**Sus scrofa NAD(P)(+)--arginine ADP-ribosyltransferase (ART3)**

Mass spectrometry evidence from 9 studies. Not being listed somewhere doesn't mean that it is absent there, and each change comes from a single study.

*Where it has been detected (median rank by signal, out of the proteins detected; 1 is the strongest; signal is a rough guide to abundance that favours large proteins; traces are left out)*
longissimus dorsi muscle — #260 of 5100 (1 study)
left atrium — #540 of 5200 (1 study)
right atrium — #600 of 5200 (1 study)
heart — #360 of 1400 (1 study)
right ventricle — #900 of 5000 (1 study)
sperm — #550 of 1700 (1 study)
heart left ventricle — #800 of 3500 (1 study)
left ventricle — #1000 of 5000 (1 study)
blood plasma — #540 of 1000 (1 study)
sperm — #810 of 1500 (2 studies, 750 to 880)

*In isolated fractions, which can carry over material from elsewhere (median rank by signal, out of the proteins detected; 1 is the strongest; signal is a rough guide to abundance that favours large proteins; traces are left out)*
blood plasma, depleted of abundant proteins — #270 of 1100 (1 study)

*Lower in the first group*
longissimus dorsi muscle of large-body Lijiang pigs | 6 months vs 0 months old, large-body Lijiang pigs | 3.8-fold (n=3)